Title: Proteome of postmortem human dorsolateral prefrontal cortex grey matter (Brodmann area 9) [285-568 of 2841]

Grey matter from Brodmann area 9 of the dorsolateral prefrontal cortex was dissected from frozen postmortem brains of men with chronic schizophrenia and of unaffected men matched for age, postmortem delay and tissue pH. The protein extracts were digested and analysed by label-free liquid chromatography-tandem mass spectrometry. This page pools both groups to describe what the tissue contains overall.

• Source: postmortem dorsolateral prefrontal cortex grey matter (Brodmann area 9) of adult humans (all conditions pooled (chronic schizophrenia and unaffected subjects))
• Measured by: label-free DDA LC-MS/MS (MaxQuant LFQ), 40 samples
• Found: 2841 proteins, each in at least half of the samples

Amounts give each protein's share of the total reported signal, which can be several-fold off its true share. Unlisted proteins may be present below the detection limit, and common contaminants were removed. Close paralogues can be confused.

285. ST13/ST13P5 – Hsc70-interacting protein — 0.06%
286. CAP1 – Adenylyl cyclase-associated protein 1 — 0.059%
287. ATP6V1C1 – V-type proton ATPase subunit C 1 — 0.059%
288. FABP3 – Fatty acid-binding protein, heart — 0.059%
289. GMFB – Glia maturation factor beta — 0.059%
290. CNRIP1 – CB1 cannabinoid receptor-interacting protein 1 — 0.059%
291. IGHG1 – Immunoglobulin heavy constant gamma 1 — 0.058%
292. PAK1 – Serine/threonine-protein kinase PAK 1 — 0.058%
293. SUCLA2 – Succinate--CoA ligase [ADP-forming] subunit beta, mitochondrial — 0.058%
294. ESD – S-formylglutathione hydrolase — 0.058%
295. EEA1 – Early endosome antigen 1 — 0.058%
296. PPA1 – Inorganic pyrophosphatase — 0.057%
297. NEFH – Neurofilament heavy polypeptide — 0.057%
298. FLNA – Filamin-A — 0.057%
299. ACOT7 – Cytosolic acyl coenzyme A thioester hydrolase — 0.057%
300. AP2A1 – AP-2 complex subunit alpha-1 — 0.056%
301. DPYSL5 – Dihydropyrimidinase-related protein 5 — 0.056%
302. H2BC21/H2BC4/H2BC11/… – Histone H2B type 2-E — 0.056%
303. PAFAH1B1 – Platelet-activating factor acetylhydrolase IB subunit beta — 0.055%
304. GSTM2 – Glutathione S-transferase Mu 2 — 0.055%
305. HADHA – Trifunctional enzyme subunit alpha, mitochondrial — 0.055%
306. MT3 – Metallothionein-3 — 0.054%
307. DCTN1 – Dynactin subunit 1 — 0.054%
308. IGHA1 – Immunoglobulin heavy constant alpha 1 — 0.054%
309. GSTO1 – Glutathione S-transferase omega-1 — 0.053%
310. BSN – Protein bassoon — 0.053%
311. SEPTIN8 – Septin-8 — 0.053%
312. AKR1B1 – Aldo-keto reductase family 1 member B1 — 0.053%
313. C3 – Complement C3 — 0.053%
314. ALDH1L1 – Cytosolic 10-formyltetrahydrofolate dehydrogenase — 0.052%
315. WDR1 – WD repeat-containing protein 1 — 0.052%
316. LSAMP – Limbic system-associated membrane protein — 0.052%
317. HAGH – Hydroxyacylglutathione hydrolase, mitochondrial — 0.052%
318. RAC1 – Ras-related C3 botulinum toxin substrate 1 — 0.052%
319. RPH3A – Rabphilin-3A — 0.052%
320. ADH5 – Alcohol dehydrogenase class-3 — 0.052%
321. GSTM3 – Glutathione S-transferase Mu 3 — 0.051%
322. GOLGA3 – Golgin subfamily A member 3 — 0.051%
323. CLTA – Clathrin light chain A — 0.051%
324. CCT6A – T-complex protein 1 subunit zeta — 0.051%
325. KIF5C – Kinesin heavy chain isoform 5C — 0.051%
326. GLS – Glutaminase kidney isoform, mitochondrial — 0.051%
327. SYNJ1 – Synaptojanin-1 — 0.051%
328. PTGDS – Prostaglandin-H2 D-isomerase — 0.051%
329. ATP6V0D1 – V-type proton ATPase subunit d 1 — 0.05%
330. CAPZB – F-actin-capping protein subunit beta — 0.05%
331. NIPSNAP1 – Protein NipSnap homolog 1 — 0.05%
332. IGKC – Immunoglobulin kappa constant — 0.05%
333. APOA1 – Apolipoprotein A-I — 0.05%
334. PDHB – Pyruvate dehydrogenase E1 component subunit beta, mitochondrial — 0.05%
335. TNR – Tenascin-R — 0.049%
336. CCT5 – T-complex protein 1 subunit epsilon — 0.049%
337. STMN2 – Stathmin-2 — 0.049%
338. H1-3 – Histone H1.3 — 0.049%
339. NFASC – Neurofascin — 0.049%
340. SH3BGRL3 – SH3 domain-binding glutamic acid-rich-like protein 3 — 0.049%
341. DLAT – Dihydrolipoyllysine-residue acetyltransferase component of pyruvate dehydrogenase complex, mitochondrial — 0.048%
342. CCT4 – T-complex protein 1 subunit delta — 0.048%
343. CANX – Calnexin — 0.048%
344. FGG – Fibrinogen gamma chain — 0.048%
345. HSPA4L – Heat shock 70 kDa protein 4L — 0.047%
346. FGA – Fibrinogen alpha chain — 0.047%
347. HADH – Hydroxyacyl-coenzyme A dehydrogenase, mitochondrial — 0.046%
348. SLC1A3 – Excitatory amino acid transporter 1 — 0.046%
349. EEF1B2 – Elongation factor 1-beta — 0.046%
350. HNRNPA3 – Heterogeneous nuclear ribonucleoprotein A3 — 0.046%
351. TCP1 – T-complex protein 1 subunit alpha — 0.046%
352. LANCL1 – Glutathione S-transferase LANCL1 — 0.046%
353. UQCRC2 – Cytochrome b-c1 complex subunit 2, mitochondrial — 0.046%
354. NCL – Nucleolin — 0.046%
355. A2M – Alpha-2-macroglobulin — 0.045%
356. EIF5A/EIF5AL1 – Eukaryotic translation initiation factor 5A-1 — 0.045%
357. ACTR1A – Alpha-centractin — 0.045%
358. S100A13 – Protein S100-A13 — 0.045%
359. HINT1 – Adenosine 5'-monophosphoramidase HINT1 — 0.045%
360. CCT3 – T-complex protein 1 subunit gamma — 0.044%
361. ATP2B2 – Plasma membrane calcium-transporting ATPase 2 — 0.044%
362. CCDC178 – Coiled-coil domain-containing protein 178 — 0.044%
363. CAP2 – Adenylyl cyclase-associated protein 2 — 0.044%
364. ATP2B1 – Plasma membrane calcium-transporting ATPase 1 — 0.043%
365. FABP5 – Fatty acid-binding protein 5 — 0.043%
366. ATP6V1H – V-type proton ATPase subunit H — 0.043%
367. GLOD4 — 0.043%
368. DBN1 – Drebrin — 0.043%
369. DECR1 – 2,4-dienoyl-CoA reductase [(3E)-enoyl-CoA-producing], mitochondrial — 0.042%
370. VAPB – Vesicle-associated membrane protein-associated protein B/C — 0.042%
371. AP2M1 – AP-2 complex subunit mu — 0.042%
372. CCT7 – T-complex protein 1 subunit eta — 0.042%
373. PDCD6IP – Programmed cell death 6-interacting protein — 0.042%
374. SIRPA – Tyrosine-protein phosphatase non-receptor type substrate 1 — 0.042%
375. MAP2K1 – Dual specificity mitogen-activated protein kinase kinase 1 — 0.041%
376. ACAA2 – 3-ketoacyl-CoA thiolase, mitochondrial — 0.041%
377. PHGDH – D-3-phosphoglycerate dehydrogenase — 0.041%
378. RAN – GTP-binding nuclear protein Ran — 0.041%
379. PPP2R4 – Serine/threonine-protein phosphatase 2A activator — 0.041%
380. OPA1 – Dynamin-like GTPase OPA1, mitochondrial — 0.04%
381. TUBB – Tubulin beta chain — 0.04%
382. NAPG – Gamma-soluble NSF attachment protein — 0.039%
383. REEP5 – Receptor expression-enhancing protein 5 — 0.039%
384. SPTBN2 – Spectrin beta chain, non-erythrocytic 2 — 0.039%
385. DMTN – Dematin — 0.039%
386. LTA4H – Leukotriene A-4 hydrolase — 0.039%
387. CEND1 – Cell cycle exit and neuronal differentiation protein 1 — 0.039%
388. UQCRC1 – Cytochrome b-c1 complex subunit 1, mitochondrial — 0.039%
389. RAB1A – Ras-related protein Rab-1A — 0.038%
390. OPCML – Opioid-binding protein/cell adhesion molecule — 0.038%
391. MACF1 – Microtubule actin crosslinking factor 1 — 0.038%
392. UBE2V2 – Ubiquitin-conjugating enzyme E2 variant 2 — 0.038%
393. HNRNPD – Heterogeneous nuclear ribonucleoprotein D0 — 0.038%
394. PGM2L1 – Glucose 1,6-bisphosphate synthase — 0.037%
395. LGALS1 – Galectin-1 — 0.037%
396. ATP6V0A1 – V-type proton ATPase 116 kDa subunit a 1 — 0.037%
397. CACYBP – Calcyclin-binding protein — 0.037%
398. NPM1 – Nucleophosmin — 0.037%
399. FARSB – Phenylalanine--tRNA ligase beta subunit — 0.037%
400. DCLK1 – Serine/threonine-protein kinase DCLK1 — 0.037%
401. AP2A2 – AP-2 complex subunit alpha-2 — 0.037%
402. ALDH1A1 – Aldehyde dehydrogenase 1A1 — 0.036%
403. PFKP – ATP-dependent 6-phosphofructokinase, platelet type — 0.036%
404. PRKCSH – Glucosidase 2 subunit beta — 0.036%
405. CADPS – Calcium-dependent secretion activator 1 — 0.036%
406. FKBP4 – Peptidyl-prolyl cis-trans isomerase FKBP4 — 0.036%
407. CALD1 – Caldesmon — 0.036%
408. UBE2L3/UBE2L5 – Ubiquitin-conjugating enzyme E2 L3 — 0.036%
409. LMNA – Prelamin-A/C — 0.035%
410. ROCK2 – Rho-associated protein kinase 2 — 0.035%
411. NHERF1 – Na(+)/H(+) exchange regulatory cofactor NHE-RF1 — 0.035%
412. GNB2 – Guanine nucleotide-binding protein G(I)/G(S)/G(T) subunit beta-2 — 0.035%
413. UQCRB – Cytochrome b-c1 complex subunit 7 — 0.035%
414. ATP5PB – ATP synthase peripheral stalk subunit b, mitochondrial — 0.035%
415. PPP5C – Serine/threonine-protein phosphatase 5 — 0.035%
416. KIAA0513 – Uncharacterized protein KIAA0513 — 0.035%
417. COX6C – Cytochrome c oxidase subunit 6C — 0.034%
418. TRIM2 – Tripartite motif-containing protein 2 — 0.034%
419. ATP6V1D – V-type proton ATPase subunit D — 0.034%
420. FGB – Fibrinogen beta chain — 0.034%
421. ETFA – Electron transfer flavoprotein subunit alpha, mitochondrial — 0.034%
422. CRIP2 – Cysteine-rich protein 2 — 0.034%
423. OTUB1 – Ubiquitin thioesterase OTUB1 — 0.034%
424. PHPT1 – 14 kDa phosphohistidine phosphatase — 0.034%
425. VPS35 – Vacuolar protein sorting-associated protein 35 — 0.034%
426. SEPTIN6 – Septin-6 — 0.034%
427. CDC42 – Cell division control protein 42 homolog — 0.034%
428. EPB41L2 – Band 4.1-like protein 2 — 0.034%
429. SF1 – Splicing factor 1 — 0.033%
430. SNAP25 – Synaptosomal-associated protein 25 — 0.033%
431. ACYP2 – Acylphosphatase-2 — 0.033%
432. ASRGL1 – Isoaspartyl peptidase/L-asparaginase — 0.033%
433. CMPK1 – UMP-CMP kinase — 0.033%
434. OMG – Oligodendrocyte-myelin glycoprotein — 0.033%
435. CAMK2B – Calcium/calmodulin-dependent protein kinase type II subunit beta — 0.033%
436. ETFB – Electron transfer flavoprotein subunit beta — 0.033%
437. CHL1 – Neural cell adhesion molecule L1-like protein — 0.033%
438. IMPA1 – Inositol monophosphatase 1 — 0.033%
439. NAP1L4 – Nucleosome assembly protein 1-like 4 — 0.032%
440. ENSA – Alpha-endosulfine — 0.032%
441. PSD3 – Pleckstrin and Sec7 domain containing 3 — 0.032%
442. MAP1LC3A – Microtubule-associated protein 1 light chain 3 alpha — 0.032%
443. EFHD2 – EF-hand domain-containing protein D2 — 0.032%
444. DLST – Dihydrolipoyllysine-residue succinyltransferase component of 2-oxoglutarate dehydrogenase complex, mitochondrial — 0.032%
445. ARPC2 – Actin-related protein 2/3 complex subunit 2 — 0.032%
446. ME3 – NADP-dependent malic enzyme, mitochondrial — 0.032%
447. SH3GLB2 – Endophilin-B2 — 0.032%
448. PDXK – Pyridoxal kinase — 0.032%
449. RDX – Radixin — 0.032%
450. ATIC – Bifunctional purine biosynthesis protein ATIC — 0.032%
451. USP14 – Ubiquitin carboxyl-terminal hydrolase 14 — 0.031%
452. AQP4 – Aquaporin-4 — 0.031%
453. RAP1GDS1 – Rap1 GTPase-GDP dissociation stimulator 1 — 0.031%
454. TPT1 – Translationally-controlled tumor protein — 0.031%
455. H2AX – Histone H2AX — 0.031%
456. HPCAL1 – Hippocalcin-like protein 1 — 0.031%
457. GPRIN1 – G protein-regulated inducer of neurite outgrowth 1 — 0.031%
458. HNRNPA1/HNRNPA1L2 – Heterogeneous nuclear ribonucleoprotein A1 — 0.031%
459. PURA – Transcriptional activator protein Pur-alpha — 0.031%
460. EEF1G – Elongation factor 1-gamma — 0.031%
461. PLP1 – Myelin proteolipid protein — 0.031%
462. PREP – Prolyl endopeptidase — 0.03%
463. FKBP3 – Peptidyl-prolyl cis-trans isomerase FKBP3 — 0.03%
464. CAMKV – CaM kinase-like vesicle-associated protein — 0.03%
465. KTN1 – Kinectin — 0.03%
466. PTMA – Prothymosin alpha — 0.03%
467. HDHD2 – Haloacid dehalogenase-like hydrolase domain-containing protein 2 — 0.03%
468. CLU – Clusterin — 0.029%
469. DBNL – Drebrin-like protein — 0.029%
470. CRYZ – Quinone oxidoreductase — 0.029%
471. PDIA4 – Protein disulfide-isomerase A4 — 0.029%
472. GABARAPL2 – Gamma-aminobutyric acid receptor-associated protein-like 2 — 0.029%
473. LAP3 – Cytosol aminopeptidase — 0.029%
474. SLC25A3 – Solute carrier family 25 member 3 — 0.029%
475. SARS1 – Serine--tRNA ligase, cytoplasmic — 0.029%
476. UBE2N – Ubiquitin-conjugating enzyme E2 N — 0.029%
477. AHCY – Adenosylhomocysteinase — 0.029%
478. PDHA1 – Pyruvate dehydrogenase E1 component subunit alpha, somatic form, mitochondrial — 0.029%
479. NAP1L1 – Nucleosome assembly protein 1-like 1 — 0.029%
480. TBCA – Tubulin-specific chaperone A — 0.029%
481. ACAT2 – Acetyl-CoA acetyltransferase, cytosolic — 0.029%
482. YARS1 – Tyrosine--tRNA ligase, cytoplasmic — 0.029%
483. ME1 – NADP-dependent malic enzyme — 0.029%
484. ARPC1A – Actin-related protein 2/3 complex subunit 1A — 0.029%
485. CADM3 – Cell adhesion molecule 3 — 0.029%
486. VDAC3 – Non-selective voltage-gated ion channel VDAC3 — 0.028%
487. ERP29 – Endoplasmic reticulum resident protein 29 — 0.028%
488. PYGM – Glycogen phosphorylase, muscle form — 0.028%
489. NAPA – Alpha-soluble NSF attachment protein — 0.028%
490. ATP5PO – ATP synthase peripheral stalk subunit OSCP, mitochondrial — 0.028%
491. TCEAL6 – Transcription elongation factor A protein-like 6 — 0.028%
492. NDUFS1 – NADH-ubiquinone oxidoreductase 75 kDa subunit, mitochondrial — 0.028%
493. IMMT – MICOS complex subunit MIC60 — 0.028%
494. ATP6V1G1 – V-type proton ATPase subunit G 1 — 0.028%
495. MPI – Mannose-6-phosphate isomerase — 0.028%
496. HNRNPL – Heterogeneous nuclear ribonucleoprotein L — 0.028%
497. CFL2 – Cofilin-2 — 0.028%
498. TBCB – Tubulin-folding cofactor B — 0.028%
499. RAB7A – Ras-related protein Rab-7a — 0.028%
500. VAT1L – Synaptic vesicle membrane protein VAT-1 homolog-like — 0.027%
501. PTPN11 – Tyrosine-protein phosphatase non-receptor type 11 — 0.027%
502. GNG3 – Guanine nucleotide-binding protein G(I)/G(S)/G(O) subunit gamma-3 — 0.027%
503. NCKAP1 – Nck-associated protein 1 — 0.027%
504. OLA1 – Obg-like ATPase 1 — 0.027%
505. BCAP31 – B-cell receptor-associated protein 31 — 0.027%
506. GNAI1 – Guanine nucleotide-binding protein G(i) subunit alpha-1 — 0.027%
507. PSMA7 – Proteasome subunit alpha type-7 — 0.027%
508. DPYSL4 – Dihydropyrimidinase-related protein 4 — 0.027%
509. EHD3 – EH domain-containing protein 3 — 0.027%
510. PNPO – Pyridoxine-5'-phosphate oxidase — 0.027%
511. EIF4B – Eukaryotic translation initiation factor 4B — 0.026%
512. PAFAH1B2 – Platelet-activating factor acetylhydrolase IB subunit alpha2 — 0.026%
513. NUCKS1 – Nuclear ubiquitous casein and cyclin-dependent kinase substrate 1 — 0.026%
514. ARPC3 – Actin-related protein 2/3 complex subunit 3 — 0.026%
515. DST – Dystonin — 0.026%
516. HNRNPDL – Heterogeneous nuclear ribonucleoprotein D-like — 0.026%
517. DPP6 – A-type potassium channel modulatory protein DPP6 — 0.026%
518. PPP1R7 – Protein phosphatase 1 regulatory subunit 7 — 0.026%
519. CD9 – CD9 antigen — 0.026%
520. ABHD10 – Palmitoyl-protein thioesterase ABHD10, mitochondrial — 0.026%
521. CADM2 – Cell adhesion molecule 2 — 0.026%
522. FASN – Fatty acid synthase — 0.026%
523. NCAM2 – Neural cell adhesion molecule 2 — 0.026%
524. HSPA12A – Heat shock 70 kDa protein 12A — 0.026%
525. LHPP – Phospholysine phosphohistidine inorganic pyrophosphate phosphatase — 0.026%
526. RPLP2 – Large ribosomal subunit protein P2 — 0.025%
527. CAST – Calpastatin — 0.025%
528. RIDA – 2-iminobutanoate/2-iminopropanoate deaminase — 0.025%
529. COX5B – Cytochrome c oxidase subunit 5B, mitochondrial — 0.025%
530. VCL – Vinculin — 0.025%
531. GRHPR – Glyoxylate reductase/hydroxypyruvate reductase — 0.025%
532. PCLO – Protein piccolo — 0.025%
533. GARS1 – Glycine--tRNA ligase — 0.025%
534. NIPSNAP2 – Protein NipSnap homolog 2 — 0.025%
535. DYNC1I1 – Cytoplasmic dynein 1 intermediate chain 1 — 0.025%
536. ANXA2/ANXA2P2 – Annexin A2 — 0.025%
537. ATP2A2 – Sarcoplasmic/endoplasmic reticulum calcium ATPase 2 — 0.025%
538. ENOPH1 – Enolase-phosphatase E1 — 0.025%
539. PADI2 – Protein-arginine deiminase type-2 — 0.025%
540. NDUFV1 – NADH dehydrogenase [ubiquinone] flavoprotein 1, mitochondrial — 0.025%
541. FABP7 – Fatty acid-binding protein, brain — 0.025%
542. PAICS – Bifunctional phosphoribosylaminoimidazole carboxylase/phosphoribosylaminoimidazole succinocarboxamide synthetase — 0.025%
543. AKR1A1 – Aldo-keto reductase family 1 member A1 — 0.025%
544. WBP2 – WW domain-binding protein 2 — 0.025%
545. RTCB – RNA-splicing ligase RtcB homolog — 0.025%
546. SET/SETSIP – Protein SET — 0.025%
547. S100A6 – Protein S100-A6 — 0.025%
548. VAMP3/VAMP2 – Vesicle-associated membrane protein 3 — 0.025%
549. CLIC4 – Chloride intracellular channel protein 4 — 0.025%
550. HNRNPU – Heterogeneous nuclear ribonucleoprotein U — 0.025%
551. EEF1A1/EEF1A1P5 – Elongation factor 1-alpha 1 — 0.024%
552. ATP5F1C – ATP synthase F(1) complex subunit gamma, mitochondrial — 0.024%
553. GAS7 – Growth arrest-specific protein 7 — 0.024%
554. CYRIB – CYFIP-related Rac1 interactor B — 0.024%
555. CORO1C – Coronin-1C — 0.024%
556. EPS15L1 – Epidermal growth factor receptor substrate 15-like 1 — 0.024%
557. NTM – Neurotrimin — 0.024%
558. COTL1 – Coactosin-like protein — 0.024%
559. WARS1 – Tryptophan--tRNA ligase, cytoplasmic — 0.024%
560. PRKCA – Protein kinase C alpha type — 0.024%
561. ERMN – Ermin — 0.024%
562. SUCLG1 – Succinate--CoA ligase [ADP/GDP-forming] subunit alpha, mitochondrial — 0.024%
563. EPRS1 – Bifunctional glutamate/proline--tRNA ligase — 0.024%
564. ACTR3 – Actin-related protein 3 — 0.024%
565. PRKAR2B – cAMP-dependent protein kinase type II-beta regulatory subunit — 0.024%
566. EIF4H – Eukaryotic translation initiation factor 4H — 0.024%
567. SLC3A2 – Amino acid transporter heavy chain SLC3A2 — 0.024%
568. CD59 – CD59 glycoprotein — 0.024%